## Effect of 24-hour LPS on metabolites of wild-type mouse bone marrow-derived macrophages

Wild-type mouse bone marrow-derived macrophages were stimulated with 100 ng/mL lipopolysaccharide (LPS) or given PBS for 24 hours, and cell extracts were profiled by GC-TOF mass spectrometry. LPS signals through TLR4 and pushes macrophages into the inflammatory M1 state, which involves a switch toward glycolysis and induction of inducible nitric oxide synthase (Nos2) and of itaconate production.

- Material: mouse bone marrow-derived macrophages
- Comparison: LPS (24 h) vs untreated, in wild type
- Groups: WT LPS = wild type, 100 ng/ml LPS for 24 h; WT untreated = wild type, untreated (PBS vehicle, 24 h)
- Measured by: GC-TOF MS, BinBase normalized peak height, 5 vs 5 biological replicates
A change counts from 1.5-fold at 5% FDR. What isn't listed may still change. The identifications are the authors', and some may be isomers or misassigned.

Of 147 compounds compared, 16 were higher and 7 lower in “WT LPS” than in “WT untreated”.

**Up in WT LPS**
name	fold	same direction in
Itaconic acid	19×	4/5
Citric acid	5.7×	4/5
Glucose 6-phosphate	5.2×	5/5
Lactic acid	4.2×	4/5
Sorbitol	3.8×	4/5
Citrulline	3.5×	5/5
Succinic acid	3.5×	4/5
Fructose 6-phosphate	3.5×	4/5
Aconitic acid	3.4×	4/5
Nicotinamide	3.3×	4/5
Uracil	2.9×	5/5
Cystine	2.7×	5/5
Fructose	2.3×	5/5
Maltose	1.9×	5/5
Urea	1.9×	5/5
Ribose 5-phosphate	1.6×	5/5

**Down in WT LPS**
name	fold	same direction in
N-Acetylaspartic acid	2.9×	5/5
myo-Inositol	2.3×	5/5
Glutamic acid	2.2×	5/5
3,6-Anhydrogalactose	2.1×	5/5
Pinitol	1.8×	5/5
Aspartic acid	1.8×	5/5
Hexitol	1.7×	5/5

Itaconic acid rises most, by 19.4-fold, together with citric acid, aconitic acid and succinic acid, consistent with the rewired TCA cycle of LPS-activated macrophages. Higher lactic acid and sugar phosphates fit increased glycolysis. Citrulline rises 3.5-fold, a by-product of nitric oxide synthesis by the induced Nos2.